== asparagine--tRNA ligase (MGAL_10B090850), Mytilus galloprovincialis ==

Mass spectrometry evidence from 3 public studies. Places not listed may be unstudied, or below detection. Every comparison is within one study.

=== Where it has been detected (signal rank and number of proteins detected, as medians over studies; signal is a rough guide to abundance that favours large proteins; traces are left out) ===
  hemocytes	rank 490 of 1100 (1 study)
  gill	rank 1000 of 3600 (1 study)
  oocytes	rank 1600 of 2700 (1 study)